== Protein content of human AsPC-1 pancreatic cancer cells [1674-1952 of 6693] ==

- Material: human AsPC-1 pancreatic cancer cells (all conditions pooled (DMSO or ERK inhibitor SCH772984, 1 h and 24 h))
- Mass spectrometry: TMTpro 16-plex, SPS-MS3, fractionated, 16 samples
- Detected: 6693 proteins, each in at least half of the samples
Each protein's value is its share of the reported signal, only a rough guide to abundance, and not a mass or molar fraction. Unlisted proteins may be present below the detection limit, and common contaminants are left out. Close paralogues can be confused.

1674. CHAMP1 – Chromosome alignment-maintaining phosphoprotein 1 [Q96JM3]  100 ppm
1675. RFC5 – Replication factor C subunit 5 [P40937]  100 ppm
1676. PUS7 – Pseudouridylate synthase 7 homolog [Q96PZ0]  100 ppm
1677. PES1 – Pescadillo homolog [O00541]  100 ppm
1678. KDM1A – Lysine-specific histone demethylase 1A [O60341]  100 ppm
1679. RRP1B – Ribosomal RNA processing protein 1 homolog B [Q14684]  100 ppm
1680. GATD3 – Glutamine amidotransferase-like class 1 domain-containing protein 3, mitochondrial [P0DPI2]  100 ppm
1681. ALDH16A1 – Aldehyde dehydrogenase family 16 member A1 [Q8IZ83]  100 ppm
1682. NOC2L – Nucleolar complex protein 2 homolog [Q9Y3T9]  99 ppm
1683. DDX39A – ATP-dependent RNA helicase DDX39A [O00148]  99 ppm
1684. KIF20B – Kinesin-like protein KIF20B [Q96Q89]  99 ppm
1685. LAMP1 – Lysosome-associated membrane glycoprotein 1 [P11279]  99 ppm
1686. ACBD3 – Golgi resident protein GCP60 [Q9H3P7]  99 ppm
1687. IWS1 – Protein IWS1 homolog [Q96ST2]  99 ppm
1688. WDR43 – WD repeat-containing protein 43 [Q15061]  99 ppm
1689. ATAD1 – Outer mitochondrial transmembrane helix translocase [Q8NBU5]  99 ppm
1690. UBR5 – E3 ubiquitin-protein ligase UBR5 [O95071]  99 ppm
1691. MPRIP – Myosin phosphatase Rho-interacting protein [Q6WCQ1]  99 ppm
1692. A1CF – APOBEC1 complementation factor [Q9NQ94]  99 ppm
1693. NUFIP2 – FMR1-interacting protein NUFIP2 [Q7Z417]  99 ppm
1694. DNAJC11 – DnaJ homolog subfamily C member 11 [Q9NVH1]  99 ppm
1695. TXLNA – Alpha-taxilin [P40222]  99 ppm
1696. TM9SF4 – Transmembrane 9 superfamily member 4 [Q92544]  99 ppm
1697. LUZP1 – Leucine zipper protein 1 [Q86V48]  98 ppm
1698. OGA – Protein O-GlcNAcase [O60502]  98 ppm
1699. SMG1 – Serine/threonine-protein kinase SMG1 [Q96Q15]  98 ppm
1700. VPS37B – Vacuolar protein sorting-associated protein 37B [Q9H9H4]  98 ppm
1701. ZMPSTE24 – CAAX prenyl protease 1 homolog [O75844]  98 ppm
1702. ZNF638 – Zinc finger protein 638 [Q14966]  98 ppm
1703. NKRF – NF-kappa-B-repressing factor [O15226]  98 ppm
1704. UBAP2 – Ubiquitin-associated protein 2 [Q5T6F2]  98 ppm
1705. ZC3HAV1 – Zinc finger CCCH-type antiviral protein 1 [Q7Z2W4]  98 ppm
1706. FDPS – Farnesyl pyrophosphate synthase [P14324]  98 ppm
1707. DYNC1LI2 – Cytoplasmic dynein 1 light intermediate chain 2 [O43237]  98 ppm
1708. CSNK2A2 – Casein kinase II subunit alpha' [P19784]  98 ppm
1709. MORF4L2 – Mortality factor 4-like protein 2 [Q15014]  97 ppm
1710. RNF20 – E3 ubiquitin-protein ligase BRE1A [Q5VTR2]  97 ppm
1711. CIT – Citron Rho-interacting kinase [O14578]  97 ppm
1712. PDHA1 – Pyruvate dehydrogenase E1 component subunit alpha, somatic form, mitochondrial [P08559]  97 ppm
1713. CHID1 – Chitinase domain-containing protein 1 [Q9BWS9]  97 ppm
1714. TRIP6 – Thyroid receptor-interacting protein 6 [Q15654]  97 ppm
1715. LAMB3 – Laminin subunit beta-3 [Q13751]  97 ppm
1716. MRPL11 – Large ribosomal subunit protein uL11m [Q9Y3B7]  97 ppm
1717. LSG1 – Large subunit GTPase 1 homolog [Q9H089]  97 ppm
1718. RAB5A – Ras-related protein Rab-5A [P20339]  97 ppm
1719. UBTF – Nucleolar transcription factor 1 [P17480]  97 ppm
1720. ALOX5 – Polyunsaturated fatty acid 5-lipoxygenase [P09917]  97 ppm
1721. DBN1 – Drebrin [Q16643]  97 ppm
1722. NDUFA8 – NADH dehydrogenase [ubiquinone] 1 alpha subcomplex subunit 8 [P51970]  97 ppm
1723. CNBP – CCHC-type zinc finger nucleic acid binding protein [P62633]  97 ppm
1724. XIAP – E3 ubiquitin-protein ligase XIAP [P98170]  97 ppm
1725. ZPR1 – Zinc finger protein ZPR1 [O75312]  96 ppm
1726. PEPD – Xaa-Pro dipeptidase [P12955]  96 ppm
1727. SNW1 – SNW domain-containing protein 1 [Q13573]  96 ppm
1728. CEBPZ – CCAAT/enhancer-binding protein zeta [Q03701]  96 ppm
1729. DAP – Death-associated protein 1 [P51397]  96 ppm
1730. RBPJ – Recombining binding protein suppressor of hairless [Q06330]  96 ppm
1731. MAGI1 – Membrane-associated guanylate kinase, WW and PDZ domain-containing protein 1 [Q96QZ7]  96 ppm
1732. MTHFD2 – Bifunctional methylenetetrahydrofolate dehydrogenase/cyclohydrolase, mitochondrial [P13995]  96 ppm
1733. ARPC4 – Actin-related protein 2/3 complex subunit 4 [P59998]  96 ppm
1734. NADK2 – NAD kinase 2, mitochondrial [Q4G0N4]  96 ppm
1735. PYCR2 – Pyrroline-5-carboxylate reductase 2 [Q96C36]  96 ppm
1736. GSN – Gelsolin [P06396]  96 ppm
1737. DNTTIP1 – Deoxynucleotidyltransferase terminal-interacting protein 1 [Q9H147]  96 ppm
1738. NELFCD – Negative elongation factor C/D [Q8IXH7]  96 ppm
1739. CPSF7 – Cleavage and polyadenylation specificity factor subunit 7 [Q8N684]  96 ppm
1740. SH3GLB2 – Endophilin-B2 [Q9NR46]  95 ppm
1741. PPP1R10 – Serine/threonine-protein phosphatase 1 regulatory subunit 10 [Q96QC0]  95 ppm
1742. WBP11 – WW domain-binding protein 11 [Q9Y2W2]  95 ppm
1743. SLC25A12 – Electrogenic aspartate/glutamate antiporter SLC25A12, mitochondrial [O75746]  95 ppm
1744. TIPRL – TIP41-like protein [O75663]  95 ppm
1745. UBE4B – Ubiquitin conjugation factor E4 B [O95155]  95 ppm
1746. ITPR2 – Inositol 1,4,5-trisphosphate-gated calcium channel ITPR2 [Q14571]  95 ppm
1747. FKBP2 – Peptidyl-prolyl cis-trans isomerase FKBP2 [P26885]  95 ppm
1748. SNRPA – U1 small nuclear ribonucleoprotein A [P09012]  95 ppm
1749. TPP1 – Tripeptidyl-peptidase 1 [O14773]  95 ppm
1750. SRSF11 – Serine/arginine-rich splicing factor 11 [Q05519]  95 ppm
1751. SF3A3 – Splicing factor 3A subunit 3 [Q12874]  95 ppm
1752. PIN1 – Peptidyl-prolyl cis-trans isomerase NIMA-interacting 1 [Q13526]  94 ppm
1753. RHOG – Rho-related GTP-binding protein RhoG [P84095]  94 ppm
1754. COPS5 – COP9 signalosome complex subunit 5 [Q92905]  94 ppm
1755. PEX19 – Peroxisomal biogenesis factor 19 [P40855]  94 ppm
1756. DNAJC8 – DnaJ homolog subfamily C member 8 [O75937]  94 ppm
1757. HMGB2 – High mobility group protein B2 [P26583]  94 ppm
1758. TP53BP1 – TP53-binding protein 1 [Q12888]  94 ppm
1759. DHRS9 – Dehydrogenase/reductase SDR family member 9 [Q9BPW9]  94 ppm
1760. TBCB – Tubulin-folding cofactor B [Q99426]  94 ppm
1761. LPGAT1 – Acyl-CoA:lysophosphatidylglycerol acyltransferase 1 [Q92604]  94 ppm
1762. PRKCA – Protein kinase C alpha type [P17252]  94 ppm
1763. PPP3CA – Protein phosphatase 3 catalytic subunit alpha [Q08209]  94 ppm
1764. ERLIN1 – Erlin-1 [O75477]  94 ppm
1765. ARL8B – ADP-ribosylation factor-like protein 8B [Q9NVJ2]  94 ppm
1766. BDH1 – D-beta-hydroxybutyrate dehydrogenase, mitochondrial [Q02338]  94 ppm
1767. SUMO1 – Small ubiquitin-related modifier 1 [P63165]  94 ppm
1768. SEC23B – Protein transport protein Sec23B [Q15437]  94 ppm
1769. KRR1 – KRR1 small subunit processome component homolog [Q13601]  94 ppm
1770. PARD3 – Partitioning defective 3 homolog [Q8TEW0]  93 ppm
1771. SNX8 – Sorting nexin-8 [Q9Y5X2]  93 ppm
1772. AIMP2 – Aminoacyl tRNA synthase complex-interacting multifunctional protein 2 [Q13155]  93 ppm
1773. ACOX1 – Peroxisomal acyl-coenzyme A oxidase 1 [Q15067]  93 ppm
1774. KIAA1217 – Sickle tail protein homolog [Q5T5P2]  93 ppm
1775. KIF13B – Kinesin-like protein KIF13B [Q9NQT8]  93 ppm
1776. FHL2 – Four and a half LIM domains protein 2 [Q14192]  93 ppm
1777. SMG6 – Telomerase-binding protein EST1A [Q86US8]  93 ppm
1778. HDHD3 – Haloacid dehalogenase-like hydrolase domain-containing protein 3 [Q9BSH5]  93 ppm
1779. ZC3H11A – Zinc finger CCCH domain-containing protein 11A [O75152]  93 ppm
1780. KIF1A – Kinesin-like protein KIF1A [Q12756]  93 ppm
1781. PRXL2A – Peroxiredoxin-like 2A [Q9BRX8]  93 ppm
1782. TBL2 – Transducin beta-like protein 2 [Q9Y4P3]  93 ppm
1783. MRPL49 – Large ribosomal subunit protein mL49 [Q13405]  93 ppm
1784. ISOC1 – Isochorismatase domain-containing protein 1 [Q96CN7]  93 ppm
1785. APP – Amyloid-beta precursor protein [P05067]  93 ppm
1786. EPS15 – Epidermal growth factor receptor substrate 15 [P42566]  93 ppm
1787. NOC4L – Nucleolar complex protein 4 homolog [Q9BVI4]  93 ppm
1788. NOSIP – Nitric oxide synthase-interacting protein [Q9Y314]  93 ppm
1789. IFI35 – Interferon-induced 35 kDa protein [P80217]  92 ppm
1790. CTPS1 – CTP synthase 1 [P17812]  92 ppm
1791. EFNB1 – Ephrin-B1 [P98172]  92 ppm
1792. SUPV3L1 – ATP-dependent RNA helicase SUPV3L1, mitochondrial [Q8IYB8]  92 ppm
1793. DPY19L1 – Protein C-mannosyl-transferase DPY19L1 [Q2PZI1]  92 ppm
1794. KIAA0753 – Protein moonraker [Q2KHM9]  92 ppm
1795. IST1 – IST1 homolog [P53990]  92 ppm
1796. PECR – Peroxisomal trans-2-enoyl-CoA reductase [Q9BY49]  92 ppm
1797. TXNDC9 – Thioredoxin domain-containing protein 9 [O14530]  92 ppm
1798. BOD1L1 – Biorientation of chromosomes in cell division protein 1-like 1 [Q8NFC6]  92 ppm
1799. CCDC25 – Coiled-coil domain-containing protein 25 [Q86WR0]  92 ppm
1800. PBK – Lymphokine-activated killer T-cell-originated protein kinase [Q96KB5]  92 ppm
1801. FKBP1A – Peptidyl-prolyl cis-trans isomerase FKBP1A [P62942]  92 ppm
1802. PSIP1 – PC4 and SFRS1-interacting protein [O75475]  92 ppm
1803. ADK – Adenosine kinase [P55263]  92 ppm
1804. MYO15B – Unconventional myosin-XVB [Q96JP2]  91 ppm
1805. HBS1L – HBS1-like protein [Q9Y450]  91 ppm
1806. CSTF2T – Cleavage stimulation factor subunit 2 tau variant [Q9H0L4]  91 ppm
1807. LSM2 – U6 snRNA-associated Sm-like protein LSm2 [Q9Y333]  91 ppm
1808. LUC7L3 – Luc7-like protein 3 [O95232]  91 ppm
1809. BCAT2 – Branched-chain-amino-acid aminotransferase, mitochondrial [O15382]  91 ppm
1810. NUB1 – NEDD8 ultimate buster 1 [Q9Y5A7]  91 ppm
1811. YAP1 – Transcriptional coactivator YAP1 [P46937]  91 ppm
1812. ZC3H18 – Zinc finger CCCH domain-containing protein 18 [Q86VM9]  91 ppm
1813. ENSA – Alpha-endosulfine [O43768]  91 ppm
1814. ZNF207 – BUB3-interacting and GLEBS motif-containing protein ZNF207 [O43670]  91 ppm
1815. HMBS – Porphobilinogen deaminase [P08397]  91 ppm
1816. CDC40 – Pre-mRNA-processing factor 17 [O60508]  91 ppm
1817. GNPNAT1 – Glucosamine 6-phosphate N-acetyltransferase [Q96EK6]  91 ppm
1818. EIF2B1 – Translation initiation factor eIF2B subunit alpha [Q14232]  91 ppm
1819. CIP2A – Protein CIP2A [Q8TCG1]  91 ppm
1820. DAZAP1 – DAZ-associated protein 1 [Q96EP5]  91 ppm
1821. INPP4B – Inositol polyphosphate 4-phosphatase type II [O15327]  91 ppm
1822. MIA2 – Melanoma inhibitory activity protein 2 [Q96PC5]  91 ppm
1823. FNDC3B – Fibronectin type III domain-containing protein 3B [Q53EP0]  90 ppm
1824. FERMT2 – Fermitin family homolog 2 [Q96AC1]  90 ppm
1825. NFU1 – NFU1 iron-sulfur cluster scaffold homolog, mitochondrial [Q9UMS0]  90 ppm
1826. TRIM21 – E3 ubiquitin-protein ligase TRIM21 [P19474]  90 ppm
1827. SLTM – SAFB-like transcription modulator [Q9NWH9]  90 ppm
1828. RNF113A – E3 ubiquitin-protein ligase RNF113A [O15541]  90 ppm
1829. BACH1 – Transcription regulator protein BACH1 [O14867]  90 ppm
1830. SEC61A1 – Protein transport protein Sec61 subunit alpha isoform 1 [P61619]  90 ppm
1831. MARK2 – Serine/threonine-protein kinase MARK2 [Q7KZI7]  90 ppm
1832. EXOSC2 – Exosome complex component RRP4 [Q13868]  90 ppm
1833. PRKCD – Protein kinase C delta type [Q05655]  90 ppm
1834. ATRX – Transcriptional regulator ATRX [P46100]  90 ppm
1835. ENOSF1 – Mitochondrial enolase superfamily member 1 [Q7L5Y1]  90 ppm
1836. RRAS – Ras-related protein R-Ras [P10301]  90 ppm
1837. EXOC2 – Exocyst complex component 2 [Q96KP1]  90 ppm
1838. HSD17B2 – 17-beta-hydroxysteroid dehydrogenase type 2 [P37059]  89 ppm
1839. TBC1D15 – TBC1 domain family member 15 [Q8TC07]  89 ppm
1840. KLC4 – Kinesin light chain 4 [Q9NSK0]  89 ppm
1841. ELOC – Elongin-C [Q15369]  89 ppm
1842. UNC13D – Protein unc-13 homolog D [Q70J99]  89 ppm
1843. TRIP13 – Pachytene checkpoint protein 2 homolog [Q15645]  89 ppm
1844. NAA10 – N-alpha-acetyltransferase 10 [P41227]  89 ppm
1845. PLPBP – Pyridoxal phosphate homeostasis protein [O94903]  89 ppm
1846. VAC14 – Protein VAC14 homolog [Q08AM6]  89 ppm
1847. THOC1 – THO complex subunit 1 [Q96FV9]  89 ppm
1848. NTPCR – Cancer-related nucleoside-triphosphatase [Q9BSD7]  89 ppm
1849. MGME1 – Mitochondrial genome maintenance exonuclease 1 [Q9BQP7]  89 ppm
1850. ORC3 – Origin recognition complex subunit 3 [Q9UBD5]  89 ppm
1851. NDRG1 – Protein NDRG1 [Q92597]  89 ppm
1852. GIPC1 – PDZ domain-containing protein GIPC1 [O14908]  89 ppm
1853. UBL4A – Ubiquitin-like protein 4A [P11441]  89 ppm
1854. NHERF2 – Na(+)/H(+) exchange regulatory cofactor NHE-RF2 [Q15599]  89 ppm
1855. ACTR1A – Alpha-centractin [P61163]  88 ppm
1856. NCAPG2 – Condensin-2 complex subunit G2 [Q86XI2]  88 ppm
1857. ZNRD2 – Protein ZNRD2 [O60232]  88 ppm
1858. EXOC1 – Exocyst complex component 1 [Q9NV70]  88 ppm
1859. ALG2 – Alpha-1,3/1,6-mannosyltransferase ALG2 [Q9H553]  88 ppm
1860. NBAS – NBAS subunit of NRZ tethering complex [A2RRP1]  88 ppm
1861. PPP1R18 – Phostensin [Q6NYC8]  88 ppm
1862. SUPT6H – Transcription elongation factor SPT6 [Q7KZ85]  88 ppm
1863. MESD – LRP chaperone MESD [Q14696]  88 ppm
1864. PREB – Guanine nucleotide-exchange factor SEC12 [Q9HCU5]  88 ppm
1865. PSMB8 – Proteasome subunit beta type-8 [P28062]  88 ppm
1866. ARHGAP17 – Rho GTPase-activating protein 17 [Q68EM7]  88 ppm
1867. UPF2 – Regulator of nonsense transcripts 2 [Q9HAU5]  88 ppm
1868. GRB2 – Growth factor receptor-bound protein 2 [P62993]  88 ppm
1869. RFC2 – Replication factor C subunit 2 [P35250]  88 ppm
1870. COG1 – Conserved oligomeric Golgi complex subunit 1 [Q8WTW3]  87 ppm
1871. DHODH – Dihydroorotate dehydrogenase (quinone), mitochondrial [Q02127]  87 ppm
1872. RBM19 – Probable RNA-binding protein 19 [Q9Y4C8]  87 ppm
1873. PITPNB – Phosphatidylinositol transfer protein beta isoform [P48739]  87 ppm
1874. SCAF11 – Protein SCAF11 [Q99590]  87 ppm
1875. ITCH – E3 ubiquitin-protein ligase Itchy homolog [Q96J02]  87 ppm
1876. RAB5B – Ras-related protein Rab-5B [P61020]  87 ppm
1877. RPS6KA3 – Ribosomal protein S6 kinase alpha-3 [P51812]  87 ppm
1878. APRT – Adenine phosphoribosyltransferase [P07741]  87 ppm
1879. VPS50 – Syndetin [Q96JG6]  87 ppm
1880. TBC1D5 – TBC1 domain family member 5 [Q92609]  86 ppm
1881. HLA-A – HLA class I histocompatibility antigen, A alpha chain [P04439]  86 ppm
1882. MRPS35 – Small ribosomal subunit protein mS35 [P82673]  86 ppm
1883. NUP107 – Nuclear pore complex protein Nup107 [P57740]  86 ppm
1884. ARMC10 – Armadillo repeat-containing protein 10 [Q8N2F6]  86 ppm
1885. CHD1L – Chromodomain-helicase-DNA-binding protein 1-like [Q86WJ1]  86 ppm
1886. PPP4R2 – Serine/threonine-protein phosphatase 4 regulatory subunit 2 [Q9NY27]  86 ppm
1887. DNAJC3 – DnaJ homolog subfamily C member 3 [Q13217]  86 ppm
1888. NHSL3 – NHS-like protein 3 [Q9P206]  86 ppm
1889. SEL1L – Protein sel-1 homolog 1 [Q9UBV2]  86 ppm
1890. ACAP2 – Arf-GAP with coiled-coil, ANK repeat and PH domain-containing protein 2 [Q15057]  86 ppm
1891. CYP2S1 – Cytochrome P450 2S1 [Q96SQ9]  86 ppm
1892. RAB8A – Ras-related protein Rab-8A [P61006]  86 ppm
1893. STX12 – Syntaxin-12 [Q86Y82]  86 ppm
1894. SF3B6 – Splicing factor 3B subunit 6 [Q9Y3B4]  85 ppm
1895. ITGB5 – Integrin beta-5 [P18084]  85 ppm
1896. ATP6V1E1 – V-type proton ATPase subunit E 1 [P36543]  85 ppm
1897. TRMT1L – tRNA (guanine(27)-N(2))-dimethyltransferase [Q7Z2T5]  85 ppm
1898. ZNF598 – E3 ubiquitin-protein ligase ZNF598 [Q86UK7]  85 ppm
1899. RIC8A – Chaperone Ric-8A [Q9NPQ8]  85 ppm
1900. MRPL15 – Large ribosomal subunit protein uL15m [Q9P015]  85 ppm
1901. ARHGEF16 – Rho guanine nucleotide exchange factor 16 [Q5VV41]  85 ppm
1902. MRPL37 – Large ribosomal subunit protein mL37 [Q9BZE1]  85 ppm
1903. TMEM214 – Transmembrane protein 214 [Q6NUQ4]  85 ppm
1904. MPHOSPH10 – U3 small nucleolar ribonucleoprotein protein MPP10 [O00566]  85 ppm
1905. GNL1 – Guanine nucleotide-binding protein-like 1 [P36915]  85 ppm
1906. ELMO3 – Engulfment and cell motility protein 3 [Q96BJ8]  85 ppm
1907. ARF5 – ADP-ribosylation factor 5 [P84085]  85 ppm
1908. MAGOHB – Protein mago nashi homolog 2 [Q96A72]  85 ppm
1909. PWP2 – Periodic tryptophan protein 2 homolog [Q15269]  85 ppm
1910. ASH2L – Set1/Ash2 histone methyltransferase complex subunit ASH2 [Q9UBL3]  85 ppm
1911. COA3 – Cytochrome c oxidase assembly factor 3 homolog, mitochondrial [Q9Y2R0]  85 ppm
1912. PAFAH2 – Platelet-activating factor acetylhydrolase 2, cytoplasmic [Q99487]  85 ppm
1913. AMPD2 – AMP deaminase 2 [Q01433]  85 ppm
1914. FKBP11 – Peptidyl-prolyl cis-trans isomerase FKBP11 [Q9NYL4]  85 ppm
1915. LIMS1 – LIM and senescent cell antigen-like-containing domain protein 1 [P48059]  84 ppm
1916. PTMS – Parathymosin [P20962]  84 ppm
1917. ADAM9 – Disintegrin and metalloproteinase domain-containing protein 9 [Q13443]  84 ppm
1918. LEMD3 – Inner nuclear membrane protein Man1 [Q9Y2U8]  84 ppm
1919. CLASP2 – CLIP-associating protein 2 [O75122]  84 ppm
1920. SPTBN2 – Spectrin beta chain, non-erythrocytic 2 [O15020]  84 ppm
1921. COL6A1 – Collagen alpha-1(VI) chain [P12109]  84 ppm
1922. KIF21A – Kinesin-like protein KIF21A [Q7Z4S6]  84 ppm
1923. KPNA2 – Importin subunit alpha-1 [P52292]  84 ppm
1924. MICAL2 – [F-actin]-monooxygenase MICAL2 [O94851]  84 ppm
1925. CMAS – N-acylneuraminate cytidylyltransferase [Q8NFW8]  84 ppm
1926. MAP1S – Microtubule-associated protein 1S [Q66K74]  84 ppm
1927. ATP2B1 – Plasma membrane calcium-transporting ATPase 1 [P20020]  84 ppm
1928. PLEKHA6 – Pleckstrin homology domain-containing family A member 6 [Q9Y2H5]  83 ppm
1929. PSMD8 – 26S proteasome non-ATPase regulatory subunit 8 [P48556]  83 ppm
1930. IFT25 – Intraflagellar transport protein 25 homolog [Q9Y547]  83 ppm
1931. CUL2 – Cullin-2 [Q13617]  83 ppm
1932. SEPTIN10 – Septin-10 [Q9P0V9]  83 ppm
1933. RAB11FIP1 – Rab11 family-interacting protein 1 [Q6WKZ4]  83 ppm
1934. CYC1 – Cytochrome c1, heme protein, mitochondrial [P08574]  83 ppm
1935. NELFB – Negative elongation factor B [Q8WX92]  83 ppm
1936. ATXN2 – Ataxin-2 [Q99700]  83 ppm
1937. DFFA – DNA fragmentation factor subunit alpha [O00273]  83 ppm
1938. FNDC3A – Fibronectin type-III domain-containing protein 3A [Q9Y2H6]  83 ppm
1939. CUL5 – Cullin-5 [Q93034]  83 ppm
1940. PSMD9 – 26S proteasome non-ATPase regulatory subunit 9 [O00233]  83 ppm
1941. UTP15 – U3 small nucleolar RNA-associated protein 15 homolog [Q8TED0]  82 ppm
1942. DNAJC19 – Mitochondrial import inner membrane translocase subunit TIM14 [Q96DA6]  82 ppm
1943. SLC30A1 – Proton-coupled zinc antiporter SLC30A1 [Q9Y6M5]  82 ppm
1944. XAB2 – Pre-mRNA-splicing factor SYF1 [Q9HCS7]  82 ppm
1945. SMAD3 – Mothers against decapentaplegic homolog 3 [P84022]  82 ppm
1946. TMEM164 – Transmembrane protein 164 [Q5U3C3]  82 ppm
1947. REXO2 – Oligoribonuclease, mitochondrial [Q9Y3B8]  82 ppm
1948. OXA1L – Mitochondrial inner membrane protein OXA1L [Q15070]  82 ppm
1949. SOD2 – Superoxide dismutase [Mn], mitochondrial [P04179]  82 ppm
1950. CC2D1B – Coiled-coil and C2 domain-containing protein 1B [Q5T0F9]  82 ppm
1951. RPL26/RPL26L1 – Large ribosomal subunit protein uL24 [P61254]  82 ppm
1952. MIPEP – Mitochondrial intermediate peptidase [Q99797]  82 ppm